**Sus scrofa PLCG2 – 1-phosphatidylinositol 4,5-bisphosphate phosphodiesterase gamma [F1S475]**

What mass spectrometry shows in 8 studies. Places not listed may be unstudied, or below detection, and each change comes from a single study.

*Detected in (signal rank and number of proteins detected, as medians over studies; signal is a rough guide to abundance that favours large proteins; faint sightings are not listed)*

* blood plasma  no. 560 of 1000 (1 study)
* peripheral blood mononuclear cells  no. 1200 of 2800 (1 study)
* proximal colon  no. 1600 of 3500 (1 study)
* jejunum  no. 1600 of 3500 (1 study)
* lung  no. 2300 of 6100 (1 study)
* pancreatic ductal organoids  no. 2700 of 8300 (1 study)
* distal colon  no. 1900 of 3200 (1 study)
* ileum  no. 1900 of 3300 (1 study)
* lung  no. 2300 of 4600 (1 study)
* lung lower lobe  no. 2000 of 3200 (1 study)
* lung upper lobe  no. 1900 of 2900 (1 study)
* liver  no. 3700 of 5600 (1 study)